Title: Pseudomonas aeruginosa Fucose-binding lectin PA-IIL (lecB)

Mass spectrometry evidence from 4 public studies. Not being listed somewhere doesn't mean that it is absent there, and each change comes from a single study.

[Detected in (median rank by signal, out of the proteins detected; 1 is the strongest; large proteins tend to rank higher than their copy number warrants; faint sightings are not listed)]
pellicle biofilm | no. 260 of 1800 (1 study)
cultured cells | no. 1300 of 3400 (4 studies, 540 to 2100)

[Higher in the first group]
Pseudomonas aeruginosa clinical isolate LESB58 grown in cation-adjusted Mueller-Hinton broth | hydrogen peroxide (2 h) vs untreated 2 h control | 2.8× (n=4)

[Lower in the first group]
Pseudomonas aeruginosa UCBPP-PA14 cells in MOPS minimal medium | nutrient-replete growth vs 48 h nitrogen starvation | 21× (n=4)